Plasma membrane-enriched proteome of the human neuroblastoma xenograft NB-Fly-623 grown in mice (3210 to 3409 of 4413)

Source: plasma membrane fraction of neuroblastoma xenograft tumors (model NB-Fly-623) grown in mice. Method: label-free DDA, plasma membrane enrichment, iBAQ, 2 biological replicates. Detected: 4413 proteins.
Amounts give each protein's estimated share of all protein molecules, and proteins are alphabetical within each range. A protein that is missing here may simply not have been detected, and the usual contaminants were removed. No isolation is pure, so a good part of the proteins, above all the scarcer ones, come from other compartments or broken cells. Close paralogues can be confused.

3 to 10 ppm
ATP-binding cassette sub-family B member 10, mitochondrial (ABCB10) [Q9NRK6]: known location: mitochondrion; ATP-binding cassette sub-family C member 10 (ABCC10) [Q5T3U5]: known location: cell membrane and basolateral cell membrane; Acyl-coenzyme A thioesterase 8 (ACOT8) [O14734]: known location: peroxisome; Adenylate cyclase type 6 (ADCY6) [O43306]: known location: cell membrane and cell projection; Adhesion G protein-coupled receptor L3 (ADGRL3) [Q9HAR2]: known location: cell membrane and postsynaptic cell membrane; Adipose-secreted signaling protein (ADISSP) [Q9GZN8]: known location: secreted; ALK tyrosine kinase receptor (ALK) [Q9UM73]: known location: cell membrane; Rho GTPase-activating protein 39 (ARHGAP39) [Q9C0H5]: known location: nucleus; Rho guanine nucleotide exchange factor 11 (ARHGEF11) [O15085]: known location: cytoplasm and membrane; Rho guanine nucleotide exchange factor 12 (ARHGEF12) [Q9NZN5]: known location: cytoplasm and membrane; ADP-ribosylation factor-like protein 13B (ARL13B) [Q3SXY8]: known location: cell projection and cilium membrane; Beta-arrestin-2 (ARRB2) [P32121]: known location: cytoplasm and nucleus; Tether containing UBX domain for GLUT4 (ASPSCR1) [Q9BZE9]: known location: endomembrane system and endoplasmic reticulum; Phospholipid-transporting ATPase VD (ATP10D) [Q9P241]: known location: cell membrane and endoplasmic reticulum; Beclin-1 (BECN1) [Q14457]: known location: cytoplasm and Golgi; Bone morphogenetic protein receptor type-1B (BMPR1B) [O00238]: known location: cell membrane; Voltage-dependent calcium channel subunit alpha-2/delta-3 (CACNA2D3) [Q8IZS8]: known location: membrane; Calcium-binding and coiled-coil domain-containing protein 2 (CALCOCO2) [Q13137]: known location: cytoplasm and perinuclear region; Capping protein, Arp2/3 and myosin-I linker protein 2 (CARMIL2) [Q6F5E8]: known location: cytoplasm and cytoskeleton; Cocaine- and amphetamine-regulated transcript protein (CARTPT) [Q16568]: known location: secreted; Cerebral cavernous malformations 2 protein (CCM2) [Q9BSQ5]: known location: cytoplasm; Cyclin-Y-like protein 1 (CCNYL1) [Q8N7R7]: known location: cell membrane; Centrosomal protein of 44 kDa (CEP44) [Q9C0F1]: known location: cytoplasm and cytoskeleton; Centrosomal protein of 55 kDa (CEP55) [Q53EZ4]: known location: cytoplasm and cytoskeleton; Rab proteins geranylgeranyltransferase component A 2 (CHML) [P26374]: known location: cytoplasm and cytosol; Protein CIP2A (CIP2A) [Q8TCG1]: known location: cytoplasm and chromosome; Calsyntenin-2 (CLSTN2) [Q9H4D0]: known location: postsynaptic cell membrane and endoplasmic reticulum.
Conserved oligomeric Golgi complex subunit 3 (COG3) [Q96JB2]: known location: Golgi; Collectin-12 (COLEC12) [Q5KU26]: known location: membrane; COMM domain-containing protein 1 (COMMD1) [Q8N668]: known location: nucleus and cytoplasm; COMM domain-containing protein 4 (COMMD4) [Q9H0A8]: known location: cytoplasm and nucleus; Cytokine receptor-like factor 3 (CRLF3) [Q8IUI8]: known location: cytoplasm; Carboxy-terminal domain RNA polymerase II polypeptide A small phosphatase 1 (CTDSP1) [Q9GZU7]: known location: nucleus; CTP synthase 2 (CTPS2) [Q9NRF8]; CYFIP-related Rac1 interactor A (CYRIA) [Q9H0Q0]: known location: membrane; Serine/threonine-protein kinase DCLK2 (DCLK2) [Q8N568]: known location: cytoplasm and cytoskeleton; m7GpppX diphosphatase (DCPS) [Q96C86]: known location: cytoplasm and nucleus; DCN1-like protein 1 (DCUN1D1) [Q96GG9]: known location: nucleus and cytoplasm; Epithelial discoidin domain-containing receptor 1 (DDR1) [Q08345]: known location: cell membrane and secreted; Probable ATP-dependent RNA helicase DDX49 (DDX49) [Q9Y6V7]: known location: nucleus and nucleolus; Dihydrofolate reductase (DHFR) [P00374]: known location: mitochondrion and cytoplasm; Dihydroorotate dehydrogenase (quinone), mitochondrial (DHODH) [Q02127]: known location: mitochondrion; Deoxyhypusine synthase (DHPS) [P49366]; H/ACA ribonucleoprotein complex subunit DKC1 (DKC1) [O60832]: known location: nucleus and nucleolus; DnaJ homolog subfamily A member 3, mitochondrial (DNAJA3) [Q96EY1]: known location: mitochondrion and cytoplasm; DnaJ homolog subfamily B member 12 (DNAJB12) [Q9NXW2]: known location: endoplasmic reticulum and nucleus; Dynamin-3 (DNM3) [Q9UQ16]: known location: cytoplasm and cytoskeleton; Early endosome antigen 1 (EEA1) [Q15075]: known location: cytoplasm and early endosome membrane; Selenocysteine-specific elongation factor (EEFSEC) [P57772]: known location: cytoplasm and nucleus; Elongator complex protein 2 (ELP2) [Q6IA86]: known location: cytoplasm and nucleus; Protein phosphatase EYA3 (EYA3) [Q99504]: known location: cytoplasm and nucleus; Coagulation factor X (F10) [P00742]: known location: secreted; 40-kDa huntingtin-associated protein (F8A1) [P23610]: known location: cytoplasm and nucleus; Protein FAM136A (FAM136A) [Q96C01].
F-box only protein 22 (FBXO22) [Q8NEZ5]: known location: cytoplasm and nucleus; Formin-binding protein 1 (FNBP1) [Q96RU3]: known location: cytoplasm and cytoskeleton; Protein farnesyltransferase subunit beta (FNTB) [P49356]; Fibroblast growth factor receptor substrate 2 (FRS2) [Q8WU20]: known location: endomembrane system; Frizzled-5 (FZD5) [Q13467]: known location: cell membrane and Golgi; Cyclin-G-associated kinase (GAK) [O14976]: known location: cytoplasm and perinuclear region; ADP-ribosylation factor-binding protein GGA2 (GGA2) [Q9UJY4]: known location: Golgi and endosome membrane; Glycerol kinase (GK/GK3) [P32189]: known location: mitochondrion and nucleus; Glycolipid transfer protein (GLTP) [Q9NZD2]: known location: cytoplasm; Bifunctional UDP-N-acetylglucosamine 2-epimerase/N-acetylmannosamine kinase (GNE) [Q9Y223]: known location: cytoplasm and cytosol; Protein Aster-A (GRAMD1A) [Q96CP6]: known location: endoplasmic reticulum and cell membrane; GRIP1-associated protein 1 (GRIPAP1) [Q4V328]: known location: early endosome membrane and recycling endosome membrane; Eukaryotic peptide chain release factor GTP-binding subunit ERF3B (GSPT2) [Q8IYD1]: known location: cytoplasm; General transcription factor 3C polypeptide 2 (GTF3C2) [Q8WUA4]: known location: nucleus; HAUS augmin-like complex subunit 5 (HAUS5) [O94927]: known location: cytoplasm and cytoskeleton; Haloacid dehalogenase-like hydrolase domain-containing 5 (HDHD5) [Q9BXW7]; Beta-hexosaminidase subunit alpha (HEXA) [P06865]: known location: lysosome; Heterogeneous nuclear ribonucleoprotein U-like protein 1 (HNRNPUL1) [Q9BUJ2]: known location: nucleus; Heat shock-related 70 kDa protein 2 (HSPA2) [P54652]: known location: cytoplasm and cytoskeleton; Insulin-like growth factor 2 mRNA-binding protein 3 (IGF2BP3) [O00425]: known location: nucleus and cytoplasm; Integrator complex subunit 7 (INTS7) [Q9NVH2]: known location: nucleus and chromosome; Importin-8 (IPO8) [O15397]: known location: cytoplasm and nucleus; Ras GTPase-activating-like protein IQGAP3 (IQGAP3) [Q86VI3]; Integrin beta-5 (ITGB5) [P18084]: known location: cell membrane; Influenza virus NS1A-binding protein (IVNS1ABP) [Q9Y6Y0]: known location: cytoplasm and cytoskeleton; Kelch repeat and BTB domain-containing protein 11 (KBTBD11) [O94819]; La-related protein 1 (LARP1) [Q6PKG0]: known location: cytoplasm and cytoplasmic granule.
LIM domain and actin-binding protein 1 (LIMA1) [Q9UHB6]: known location: cytoplasm and cell junction; Leucine-rich repeat and immunoglobulin-like domain-containing nogo receptor-interacting protein 2 (LINGO2) [Q7L985]: known location: membrane; Lysosomal acid lipase/cholesteryl ester hydrolase (LIPA) [P38571]: known location: lysosome; Leucine-rich repeat and fibronectin type III domain-containing protein 1 (LRFN1) [Q9P244]: known location: membrane and synapse; Alpha-2-macroglobulin receptor-associated protein (LRPAP1) [P30533]: known location: rough endoplasmic reticulum lumen and endoplasmic reticulum; E3 ubiquitin-protein ligase listerin (LTN1) [O94822]: known location: cytoplasm and cytosol; Dolichyl-diphosphooligosaccharide--protein glycosyltransferase subunit MAGT1 (MAGT1) [Q9H0U3]: known location: cell membrane and endoplasmic reticulum; Dual specificity mitogen-activated protein kinase kinase 1 (MAP2K1) [Q02750]: known location: cytoplasm and cytoskeleton; C-Jun-amino-terminal kinase-interacting protein 3 (MAPK8IP3) [Q9UPT6]: known location: cytoplasm and Golgi; NADP-dependent malic enzyme (ME1) [P48163]: known location: cytoplasm; Microfibril-associated glycoprotein 3 (MFAP3) [P55082]: known location: cell membrane; Hippocampus abundant transcript 1 protein (MFSD14A) [Q96MC6]: known location: membrane; Ubiquitin carboxyl-terminal hydrolase MINDY-3 (MINDY3) [Q9H8M7]: known location: nucleus; Target of rapamycin complex subunit LST8 (MLST8) [Q9BVC4]: known location: lysosome and cytoplasm; Protein MON2 homolog (MON2) [Q7Z3U7]: known location: early endosome membrane; Myosin phosphatase Rho-interacting protein (MPRIP) [Q6WCQ1]: known location: cytoplasm and cytoskeleton; Large ribosomal subunit protein mL37 (MRPL37) [Q9BZE1]: known location: mitochondrion; Large ribosomal subunit protein mL44 (MRPL44) [Q9H9J2]: known location: mitochondrion; Small ribosomal subunit protein uS14m (MRPS14) [O60783]: known location: mitochondrion; Small ribosomal subunit protein bS6m (MRPS6) [P82932]: known location: mitochondrion; Multivesicular body subunit 12B (MVB12B) [Q9H7P6]: known location: endosome and late endosome membrane; Myeloid differentiation primary response protein MyD88 (MYD88) [Q99836]: known location: cytoplasm and nucleus; Myeloid-derived growth factor (MYDGF) [Q969H8]: known location: secreted and endoplasmic reticulum; Nucleoporin NDC1 (NDC1) [Q9BTX1]: known location: nucleus and nuclear pore complex; Protein Niban 2 (NIBAN2) [Q96TA1]: known location: cytoplasm and cytosol; Notchless protein homolog 1 (NLE1) [Q9NVX2]: known location: nucleus and nucleolus; Neuronal cell adhesion molecule (NRCAM) [Q92823]: known location: cell membrane and cell projection.
RNA cytosine C(5)-methyltransferase NSUN2 (NSUN2) [Q08J23]: known location: nucleus and nucleolus; Nucleoporin p58/p45 (NUP58) [Q9BVL2]: known location: nucleus and nuclear pore complex; Nuclear RNA export factor 1 (NXF1) [Q9UBU9]: known location: nucleus and nucleoplasm; Inositol polyphosphate 5-phosphatase OCRL (OCRL) [Q01968]: known location: cytoplasmic vesicle and phagosome membrane; 2-oxoglutarate dehydrogenase complex component E1 (OGDH) [Q02218]: known location: mitochondrion and nucleus; Osteopetrosis-associated transmembrane protein 1 (OSTM1) [Q86WC4]: known location: lysosome; Polyadenylate-binding protein 4 (PABPC4) [Q13310]: known location: cytoplasm; Polyadenylate-binding protein-interacting protein 2 (PAIP2) [Q9BPZ3]: known location: cytoplasm; Protein PALS2 (PALS2) [Q9NZW5]: known location: membrane; 3-phosphoinositide-dependent protein kinase 1 (PDPK1/PDPK2P) [O15530]: known location: cytoplasm and nucleus; PHD finger-like domain-containing protein 5A (PHF5A) [Q7RTV0]: known location: nucleus; Phosphatidylinositol 3-kinase catalytic subunit type 3 (PIK3C3) [Q8NEB9]: known location: midbody and late endosome; Phosphoinositide 3-kinase regulatory subunit 4 (PIK3R4) [Q99570]: known location: late endosome and cytoplasmic vesicle; Phosphatidylinositol 5-phosphate 4-kinase type-2 alpha (PIP4K2A) [P48426]: known location: cell membrane and nucleus; Plakophilin-4 (PKP4) [Q99569]: known location: cell junction and desmosome; 1-phosphatidylinositol 4,5-bisphosphate phosphodiesterase gamma-1 (PLCG1) [P19174]: known location: cell projection and lamellipodium; Perilipin-3 (PLIN3) [O60664]: known location: lipid droplet and endosome membrane; Protein O-linked-mannose beta-1,4-N-acetylglucosaminyltransferase 2 (POMGNT2) [Q8NAT1]: known location: endoplasmic reticulum; Pancreatic progenitor cell differentiation and proliferation factor (PPDPF) [Q9H3Y8]; Serine/threonine-protein phosphatase with EF-hands 1 (PPEF1) [O14829]; Liprin-alpha-3 (PPFIA3) [O75145]: known location: cytoplasm and cytoplasmic vesicle; Peptidyl-prolyl cis-trans isomerase-like 3 (PPIL3) [Q9H2H8]; Protein phosphatase 1 regulatory subunit 12A (PPP1R12A) [O14974]: known location: cytoplasm and cytoskeleton; Nuclear inhibitor of protein phosphatase 1 (PPP1R8) [Q12972]: known location: nucleus and cytoplasm; Serine/threonine-protein phosphatase 4 regulatory subunit 1 (PPP4R1) [Q8TF05]; Prolyl endopeptidase-like (PREPL) [Q4J6C6]: known location: cytoplasm and cytosol; Protein kinase C delta type (PRKCD) [Q05655]: known location: cytoplasm and perinuclear region.
Pre-mRNA-processing-splicing factor 8 (PRPF8) [Q6P2Q9]: known location: nucleus; Sulfhydryl oxidase 1 (QSOX1) [O00391]: known location: Golgi and secreted; Double-strand-break repair protein rad21 homolog (RAD21) [O60216]: known location: nucleus and chromosome; Ras GTPase-activating protein 1 (RASA1) [P20936]: known location: cytoplasm; RalBP1-associated Eps domain-containing protein 1 (REPS1) [Q96D71]: known location: membrane and clathrin-coated pit; Ribosome-binding protein 1 (RRBP1) [Q9P2E9]: known location: endoplasmic reticulum; Small COPII coat GTPase SAR1B (SAR1B) [Q9Y6B6]: known location: endoplasmic reticulum and Golgi; Protein transport protein Sec61 subunit alpha isoform 2 (SEC61A2) [Q9H9S3]: known location: endoplasmic reticulum; Seizure 6-like protein (SEZ6L) [Q9BYH1]: known location: endoplasmic reticulum; Epsilon-sarcoglycan (SGCE) [O43556]: known location: cell membrane and sarcolemma; SH2 domain-containing adapter protein D (SHD) [Q96IW2]; Chromaffin granule amine transporter (SLC18A1) [P54219]: known location: cytoplasmic vesicle and secretory vesicle membrane; Thiamine transporter 1 (SLC19A2) [O60779]: known location: cell membrane; Proton-coupled zinc antiporter SLC30A9, mitochondrial (SLC30A9) [Q6PML9]: known location: mitochondrion and nucleus; Acetyl-coenzyme A transporter 1 (SLC33A1) [O00400]: known location: endoplasmic reticulum; Proton-coupled amino acid transporter 1 (SLC36A1) [Q7Z2H8]: known location: cell membrane and apical cell membrane; Large neutral amino acids transporter small subunit 4 (SLC43A2) [Q8N370]: known location: cell membrane and basolateral cell membrane; Sodium/hydrogen exchanger 1 (SLC9A1) [P19634]: known location: cell membrane and basolateral cell membrane; Slit homolog 1 protein (SLIT1) [O75093]: known location: secreted; Mothers against decapentaplegic homolog 2 (SMAD2) [Q15796]: known location: cytoplasm and nucleus; Sphingomyelin phosphodiesterase 4 (SMPD4) [Q9NXE4]: known location: endoplasmic reticulum and Golgi; WD40 repeat-containing protein SMU1 (SMU1) [Q2TAY7]: known location: cytoplasm and nucleus; Sorbin and SH3 domain-containing protein 1 (SORBS1) [Q9BX66]: known location: cell junction and adherens junction; Spastin (SPAST) [Q9UBP0]: known location: membrane and endoplasmic reticulum; Testican-1 (SPOCK1) [Q08629]: known location: secreted and extracellular space; Sprouty-related, EVH1 domain-containing protein 2 (SPRED2) [Q7Z698]: known location: cell membrane and cytoplasmic vesicle; Cohesin subunit SA-2 (STAG2) [Q8N3U4]: known location: nucleus and chromosome.
Striatin-interacting protein 1 (STRIP1) [Q5VSL9]: known location: cytoplasm; Striatin-4 (STRN4) [Q9NRL3]: known location: cytoplasm; STAGA complex 65 subunit gamma (SUPT7L) [O94864]: known location: nucleus; Synergin gamma (SYNRG) [Q9UMZ2]: known location: cytoplasm and Golgi; Transmembrane anterior posterior transformation protein 1 homolog (TAPT1) [Q6NXT6]: known location: cytoplasm and cytoskeleton; TBC1 domain family member 10B (TBC1D10B) [Q4KMP7]: known location: cytoplasm and cell membrane; F-box-like/WD repeat-containing protein TBL1XR1 (TBL1XR1) [Q9BZK7]: known location: nucleus; Treacle protein (TCOF1) [Q13428]: known location: nucleus and nucleolus; THO complex subunit 3 (THOC3) [Q96J01]: known location: nucleus; Triokinase/FMN cyclase (TKFC) [Q3LXA3]; Transmembrane and coiled-coil domain protein 3 (TMCC3) [Q9ULS5]: known location: endoplasmic reticulum; Transmembrane protein 126A (TMEM126A) [Q9H061]: known location: mitochondrion; Transmembrane protein 41A (TMEM41A) [Q96HV5]: known location: membrane; EKC/KEOPS complex subunit TP53RK (TP53RK) [Q96S44]: known location: cytoplasm and nucleus; E3 ubiquitin-protein ligase TRIM13 (TRIM13) [O60858]: known location: endoplasmic reticulum; Tripartite motif-containing protein 67 (TRIM67) [Q6ZTA4]: known location: cytoplasm and cytoskeleton; tRNA methyltransferase 10 homolog C (TRMT10C) [Q7L0Y3]: known location: mitochondrion; Tetratricopeptide repeat protein 17 (TTC17) [Q96AE7]: known location: cytoplasm and cell membrane; Tetratricopeptide repeat protein 7B (TTC7B) [Q86TV6]: known location: cytoplasm and cytosol; Gamma-tubulin complex component 2 (TUBGCP2) [Q9BSJ2]: known location: cytoplasm and cytoskeleton; Ubiquitin-conjugating enzyme E2 E3 (UBE2E3) [Q969T4]: known location: nucleus and cytoplasm; Ubiquitin-protein ligase E3A (UBE3A) [Q05086]: known location: cytoplasm and nucleus; Ubiquitin carboxyl-terminal hydrolase 15 (USP15) [Q9Y4E8]: known location: cytoplasm and nucleus; Protein UXT (UXT) [Q9UBK9]: known location: cytoplasm and nucleus; Vezatin (VEZT) [Q9HBM0]: known location: cell membrane and cell projection; Intermembrane lipid transfer protein VPS13C (VPS13C) [Q709C8]: known location: mitochondrion and lipid droplet; Vacuolar protein-sorting-associated protein 36 (VPS36) [Q86VN1]: known location: cytoplasm and endosome.
Putative WAS protein family homolog 3 (WASH3P/WASH2P/WASHC1/…) [C4AMC7]: known location: early endosome and early endosome membrane; Actin nucleation-promoting factor WASL (WASL) [O00401]: known location: cytoplasm and cytoskeleton; WD repeat-containing protein 48 (WDR48) [Q8TAF3]: known location: nucleus and cytoplasm; WD repeat-containing protein 91 (WDR91) [A4D1P6]: known location: early endosome membrane and late endosome membrane; Serine/threonine-protein kinase WNK1 (WNK1) [Q9H4A3]: known location: cytoplasm and nucleus; Xin actin-binding repeat-containing protein 2 (XIRP2) [A4UGR9]: known location: cell junction; DNA repair protein XRCC1 (XRCC1) [P18887]: known location: nucleus and chromosome; YTH domain-containing family protein 2 (YTHDF2) [Q9Y5A9]: known location: cytoplasm and cytosol; Zinc finger and BTB domain-containing protein 14 (ZBTB14) [O43829]: known location: nucleus; Palmitoyltransferase ZDHHC15 (ZDHHC15) [Q96MV8]: known location: Golgi and postsynaptic density; Zinc finger protein-like 1 (ZFPL1) [O95159]: known location: Golgi.